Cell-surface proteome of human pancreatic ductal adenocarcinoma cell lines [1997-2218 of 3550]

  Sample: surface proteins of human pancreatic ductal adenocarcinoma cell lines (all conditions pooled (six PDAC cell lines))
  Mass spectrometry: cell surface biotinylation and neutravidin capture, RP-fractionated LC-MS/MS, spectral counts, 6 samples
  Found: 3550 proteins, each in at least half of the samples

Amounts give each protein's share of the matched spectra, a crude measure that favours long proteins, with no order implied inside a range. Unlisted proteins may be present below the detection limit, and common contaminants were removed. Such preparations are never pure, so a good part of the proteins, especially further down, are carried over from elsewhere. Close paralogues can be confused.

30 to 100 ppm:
  AASDHPPT – L-aminoadipate-semialdehyde dehydrogenase-phosphopantetheinyl transferase [Q9NRN7]
  ABCF1 – ATP-binding cassette sub-family F member 1 [Q8NE71]
  ACTR10 – Actin-related protein 10 [Q9NZ32]
  ADAM8 – Disintegrin and metalloproteinase domain-containing protein 8 [P78325]
  ADD1 – Alpha-adducin [P35611]
  ADO – 2-aminoethanethiol dioxygenase [Q96SZ5]
  AKR1B1 – Aldo-keto reductase family 1 member B1 [P15121]
  APIP – Methylthioribulose-1-phosphate dehydratase [Q96GX9]
  ARMC10 – Armadillo repeat-containing protein 10 [Q8N2F6]
  ARPC5L – Actin-related protein 2/3 complex subunit 5-like protein [Q9BPX5]
  ATP5F1D – ATP synthase F(1) complex subunit delta, mitochondrial [P30049]
  ATP6AP1 – V-type proton ATPase subunit S1 [Q15904]
  BAD – Bcl2-associated agonist of cell death [Q92934]
  BANF1 – Barrier-to-autointegration factor [O75531]
  BAZ1B – Tyrosine-protein kinase BAZ1B [Q9UIG0]
  BROX – BRO1 domain-containing protein BROX [Q5VW32]
  BYSL – Bystin [Q13895]
  C11orf98 – Uncharacterized protein C11orf98 [E9PRG8]
  CAD – Multifunctional protein CAD [P27708]
  CARM1 – Histone-arginine methyltransferase CARM1 [Q86X55]
  CAV2 – Caveolin-2 [P51636]
  CC2D1A – Coiled-coil and C2 domain-containing protein 1A [Q6P1N0]
  CD164 – Sialomucin core protein 24 [Q04900]
  CD2BP2 – CD2 antigen cytoplasmic tail-binding protein 2 [O95400]
  CDC37 – Hsp90 co-chaperone Cdc37 [Q16543]
  CDC42EP4 – Cdc42 effector protein 4 [Q9H3Q1]
  CDK5RAP3 – CDK5 regulatory subunit-associated protein 3 [Q96JB5]
  CENPV – Centromere protein V [Q7Z7K6]
  CHCHD2 – Coiled-coil-helix-coiled-coil-helix domain-containing protein 2 [Q9Y6H1]
  CLDN3 – Claudin-3 [O15551]
  CLIC4 – Chloride intracellular channel protein 4 [Q9Y696]
  CLTA – Clathrin light chain A [P09496]
  CMBL – Carboxymethylenebutenolidase homolog [Q96DG6]
  COX20 – Cytochrome c oxidase assembly protein COX20, mitochondrial [Q5RI15]
  CRABP2 – Cellular retinoic acid-binding protein 2 [P29373]
  CRAT – Carnitine O-acetyltransferase [P43155]
  CRELD2 – Protein disulfide isomerase CRELD2 [Q6UXH1]
  CRK – Adapter molecule crk [P46108]
  CSNK2A2 – Casein kinase II subunit alpha' [P19784]
  CTBP1 – C-terminal-binding protein 1 [Q13363]
  CUL4A – Cullin-4A [Q13619]
  CWC27 – Spliceosome-associated protein CWC27 homolog [Q6UX04]
  DCBLD1 – Discoidin, CUB and LCCL domain-containing protein 1 [Q8N8Z6]
  DCTN4 – Dynactin subunit 4 [Q9UJW0]
  DDX60 – Probable ATP-dependent RNA helicase DDX60 [Q8IY21]
  DIS3 – Exosome complex exonuclease RRP44 [Q9Y2L1]
  DNAAF5 – Dynein axonemal assembly factor 5 [Q86Y56]
  DNAH2 – Dynein axonemal heavy chain 2 [Q9P225]
  DNAJA3 – DnaJ homolog subfamily A member 3, mitochondrial [Q96EY1]
  DNAJC9 – DnaJ homolog subfamily C member 9 [Q8WXX5]
  DNTTIP2 – Deoxynucleotidyltransferase terminal-interacting protein 2 [Q5QJE6]
  DPP9 – Dipeptidyl peptidase 9 [Q86TI2]
  DSP – Desmoplakin [P15924]
  EIF5B – Eukaryotic translation initiation factor 5B [O60841]
  ELOB – Elongin-B [Q15370]
  ENSA – Alpha-endosulfine [O43768]
  EPHA4 – Ephrin type-A receptor 4 [P54764]
  EXOC1 – Exocyst complex component 1 [Q9NV70]
  FAM120A – Constitutive coactivator of PPAR-gamma-like protein 1 [Q9NZB2]
  FAT1 – Protocadherin Fat 1 [Q14517]
  GALNT7 – N-acetylgalactosaminyltransferase 7 [Q86SF2]
  GBA1 – Lysosomal acid glucosylceramidase [P04062]
  GBF1 – Golgi-specific brefeldin A-resistance guanine nucleotide exchange factor 1 [Q92538]
  GCDH – Glutaryl-CoA dehydrogenase, mitochondrial [Q92947]
  GFER – FAD-linked sulfhydryl oxidase ALR [P55789]
  GGCT – Gamma-glutamylcyclotransferase [O75223]
  GGCX – Vitamin K-dependent gamma-carboxylase [P38435]
  GIPC1 – PDZ domain-containing protein GIPC1 [O14908]
  GMFB – Glia maturation factor beta [P60983]
  GTF2E2 – Transcription initiation factor IIE subunit beta [P29084]
  GTPBP10 – GTP-binding protein 10 [A4D1E9]
  GYG1 – Glycogenin-1 [P46976]
  HCCS – Holocytochrome c-type synthase [P53701]
  HGS – Hepatocyte growth factor-regulated tyrosine kinase substrate [O14964]
  HMGN1 – Non-histone chromosomal protein HMG-14 [P05114]
  HMGN2 – Non-histone chromosomal protein HMG-17 [P05204]
  HNRNPLL – Heterogeneous nuclear ribonucleoprotein L-like [Q8WVV9]
  IGF2BP2 – Insulin-like growth factor 2 mRNA-binding protein 2 [Q9Y6M1]
  IL15RA – Interleukin-15 receptor subunit alpha [Q13261]
  IL6ST – Interleukin-6 receptor subunit beta [P40189]
  ILKAP – Integrin-linked kinase-associated serine/threonine phosphatase 2C [Q9H0C8]
  IRF2BPL – Probable E3 ubiquitin-protein ligase IRF2BPL [Q9H1B7]
  ISY1 – Pre-mRNA-splicing factor ISY1 homolog [Q9ULR0]
  JPT2 – Jupiter microtubule associated homolog 2 [Q9H910]
  KIF13B – Kinesin-like protein KIF13B [Q9NQT8]
  LANCL1 – Glutathione S-transferase LANCL1 [O43813]
  LARP1 – La-related protein 1 [Q6PKG0]
  LPGAT1 – Acyl-CoA:lysophosphatidylglycerol acyltransferase 1 [Q92604]
  LSS – Lanosterol synthase [P48449]
  LUZP1 – Leucine zipper protein 1 [Q86V48]
  LYRM4 – LYR motif-containing protein 4 [Q9HD34]
  MAN1B1 – Endoplasmic reticulum mannosyl-oligosaccharide 1,2-alpha-mannosidase [Q9UKM7]
  MAN2A1 – Alpha-mannosidase 2 [Q16706]
  MCM5 – DNA replication licensing factor MCM5 [P33992]
  MMUT – Methylmalonyl-CoA mutase, mitochondrial [P22033]
  MOB4 – MOB-like protein phocein [Q9Y3A3]
  MPDU1 – Mannose-P-dolichol utilization defect 1 protein [O75352]
  MRE11 – Double-strand break repair protein MRE11 [P49959]
  MRGBP – MRG/MORF4L-binding protein [Q9NV56]
  MRPL1 – Large ribosomal subunit protein uL1m [Q9BYD6]
  MRPL20 – Large ribosomal subunit protein bL20m [Q9BYC9]
  MRPL27 – Large ribosomal subunit protein bL27m [Q9P0M9]
  MRPL28 – Large ribosomal subunit protein bL28m [Q13084]
  MRPL39 – Large ribosomal subunit protein mL39 [Q9NYK5]
  MRPL4 – Large ribosomal subunit protein uL4m [Q9BYD3]
  MRPL41 – Large ribosomal subunit protein mL41 [Q8IXM3]
  MRPL55 – Large ribosomal subunit protein mL55 [Q7Z7F7]
  MRPS21 – Small ribosomal subunit protein bS21m [P82921]
  MRPS25 – Small ribosomal subunit protein mS25 [P82663]
  MSI2 – RNA-binding protein Musashi homolog 2 [Q96DH6]
  MTMR1 – Phosphatidylinositol-3-phosphate phosphatase MTMR1 [Q13613]
  MTX2 – Metaxin-2 [O75431]
  NAT10 – RNA cytidine acetyltransferase [Q9H0A0]
  NDUFA13 – NADH dehydrogenase [ubiquinone] 1 alpha subcomplex subunit 13 [Q9P0J0]
  NDUFA7 – NADH dehydrogenase [ubiquinone] 1 alpha subcomplex subunit 7 [O95182]
  NENF – Neudesin [Q9UMX5]
  NHSL3 – NHS-like protein 3 [Q9P206]
  NMD3 – 60S ribosomal export protein NMD3 [Q96D46]
  NME3 – Nucleoside diphosphate kinase 3 [Q13232]
  NOL7 – U3 small nucleolar RNA-associated protein NOL7 [Q9UMY1]
  NOP2 – 28S rRNA (cytosine(4447)-C(5))-methyltransferase [P46087]
  NRBP1 – Nuclear receptor-binding protein [Q9UHY1]
  NUDT2 – Bis(5'-nucleosyl)-tetraphosphatase [asymmetrical] [P50583]
  NUP54 – Nucleoporin p54 [Q7Z3B4]
  NUTF2 – Nuclear transport factor 2 [P61970]
  OAS3 – 2'-5'-oligoadenylate synthase 3 [Q9Y6K5]
  P4HA1 – Prolyl 4-hydroxylase subunit alpha-1 [P13674]
  PAIP1 – Polyadenylate-binding protein-interacting protein 1 [Q9H074]
  PCCB – Propionyl-CoA carboxylase beta chain, mitochondrial [P05166]
  PCNP – PEST proteolytic signal-containing nuclear protein [Q8WW12]
  PCYT2 – Ethanolamine-phosphate cytidylyltransferase [Q99447]
  PDCD4 – Programmed cell death protein 4 [Q53EL6]
  PDE12 – 2',5'-phosphodiesterase 12 [Q6L8Q7]
  PDLIM2 – Isoform of Q96JY6, PDZ and LIM domain protein 2 [A0A087WXJ0]
  PES1 – Pescadillo homolog [O00541]
  PFKFB2 – 6-phosphofructo-2-kinase/fructose-2,6-bisphosphatase 2 [O60825]
  PHLDA2 – Pleckstrin homology-like domain family A member 2 [Q53GA4]
  PLCD3 – 1-phosphatidylinositol 4,5-bisphosphate phosphodiesterase delta-3 [Q8N3E9]
  PLEKHF2 – Pleckstrin homology domain-containing family F member 2 [Q9H8W4]
  POTEF – POTE ankyrin domain family member F [A5A3E0]
  PPME1 – Protein phosphatase methylesterase 1 [Q9Y570]
  PPP2R5A – Serine/threonine-protein phosphatase 2A 56 kDa regulatory subunit alpha isoform [Q15172]
  PRKRA – Interferon-inducible double-stranded RNA-dependent protein kinase activator A [O75569]
  PRPF31 – U4/U6 small nuclear ribonucleoprotein Prp31 [Q8WWY3]
  PRSS3 – Trypsin-3 [P35030]
  PSMA3 – Proteasome subunit alpha type-3 [P25788]
  PSMA4 – Proteasome subunit alpha type-4 [P25789]
  PURA – Transcriptional activator protein Pur-alpha [Q00577]
  RAB3D – Ras-related protein Rab-3D [O95716]
  RAD21 – Double-strand-break repair protein rad21 homolog [O60216]
  RAD23A – UV excision repair protein RAD23 homolog A [P54725]
  RANBP3 – Ran-binding protein 3 [Q9H6Z4]
  RAP2B – Ras-related protein Rap-2b [P61225]
  RB1 – Retinoblastoma-associated protein [P06400]
  RBM17 – Splicing factor 45 [Q96I25]
  RBM25 – RNA-binding protein 25 [P49756]
  RBM47 – RNA-binding protein 47 [A0AV96]
  RBM7 – Isoform of Q9Y580, RNA binding motif protein 7, isoform CRA_c [J3KPD3]
  RFC3 – Replication factor C subunit 3 [P40938]
  RFC4 – Replication factor C subunit 4 [P35249]
  RPL22 – Large ribosomal subunit protein eL22 [P35268]
  RPL26 – Large ribosomal subunit protein uL24 [P61254]
  RPL27 – Large ribosomal subunit protein eL27 [P61353]
  RPL34 – Large ribosomal subunit protein eL34 [P49207]
  RPUSD3 – Mitochondrial mRNA pseudouridine synthase RPUSD3 [Q6P087]
  RRM2 – Ribonucleoside-diphosphate reductase subunit M2 [P31350]
  S100A14 – Protein S100-A14 [Q9HCY8]
  SAP18 – Histone deacetylase complex subunit SAP18 [O00422]
  SARS2 – Serine--tRNA ligase, mitochondrial [Q9NP81]
  SDCBP – Syntenin-1 [O00560]
  SEL1L – Protein sel-1 homolog 1 [Q9UBV2]
  SEMA3A – Semaphorin-3A [Q14563]
  SHMT1 – Serine hydroxymethyltransferase, cytosolic [P34896]
  SHTN1 – Shootin-1 [A0MZ66]
  SLC12A2 – Solute carrier family 12 member 2 [P55011]
  SLC33A1 – Acetyl-coenzyme A transporter 1 [O00400]
  SLC35E1 – Solute carrier family 35 member E1 [Q96K37]
  SLC44A2 – Choline transporter-like protein 2 [Q8IWA5]
  SLC44A4 – Choline transporter-like protein 4 [Q53GD3]
  SMARCD2 – SWI/SNF-related matrix-associated actin-dependent regulator of chromatin subfamily D member 2 [Q92925]
  SNRPB2 – U2 small nuclear ribonucleoprotein B'' [P08579]
  SNX3 – Sorting nexin-3 [O60493]
  SRP54 – Signal recognition particle subunit SRP54 [P61011]
  SSRP1 – FACT complex subunit SSRP1 [Q08945]
  STARD10 – START domain-containing protein 10 [Q9Y365]
  STIM1 – Stromal interaction molecule 1 [Q13586]
  STK10 – Serine/threonine-protein kinase 10 [O94804]
  SUMO1 – Small ubiquitin-related modifier 1 [P63165]
  SVIL – Supervillin [O95425]
  TAPBP – Tapasin [O15533]
  TGFB2 – Transforming growth factor beta-2 proprotein [P61812]
  THRAP3 – Thyroid hormone receptor-associated protein 3 [Q9Y2W1]
  TICAM2 – TIR domain-containing adapter molecule 2 [Q86XR7]
  TIPRL – TIP41-like protein [O75663]
  TMEM120A – Transmembrane protein 120A [Q9BXJ8]
  TMEM126A – Transmembrane protein 126A [Q9H061]
  TMEM41B – Transmembrane protein 41B [Q5BJD5]
  TMT1B – Thiol S-methyltransferase TMT1B [Q6UX53]
  TMX3 – Protein disulfide-isomerase TMX3 [Q96JJ7]
  TP53 – Cellular tumor antigen p53 [P04637]
  TPP2 – Tripeptidyl-peptidase 2 [P29144]
  TRA2B – Transformer-2 protein homolog beta [P62995]
  TRAM1 – Translocating chain-associated membrane protein 1 [Q15629]
  TRIP10 – Cdc42-interacting protein 4 [Q15642]
  TRNT1 – CCA tRNA nucleotidyltransferase 1, mitochondrial [Q96Q11]
  UBAC2 – Ubiquitin-associated domain-containing protein 2 [Q8NBM4]
  UBR4 – E3 ubiquitin-protein ligase UBR4 [Q5T4S7]
  UBTF – Nucleolar transcription factor 1 [P17480]
  UPF1 – Regulator of nonsense transcripts 1 [Q92900]
  USP39 – Ubiquitin carboxyl-terminal hydrolase 39 [Q53GS9]
  VIRMA – Protein virilizer homolog [Q69YN4]
  VTI1B – Vesicle transport through interaction with t-SNAREs homolog 1B [Q9UEU0]
  WAC – WW domain-containing adapter protein with coiled-coil [Q9BTA9]
  WASHC2C – WASH complex subunit 2C [Q9Y4E1]
  WDR70 – WD repeat-containing protein 70 [Q9NW82]
  XPOT – Exportin-T [O43592]
  YJU2 – Splicing factor YJU2 [Q9BW85]
  YTHDF3 – YTH domain-containing family protein 3 [Q7Z739]
  ZFPL1 – Zinc finger protein-like 1 [O95159]
  ZFYVE19 – Abscission/NoCut checkpoint regulator [Q96K21]
  ZNF787 – Zinc finger protein 787 [Q6DD87]
  ZNF830 – Zinc finger protein 830 [Q96NB3]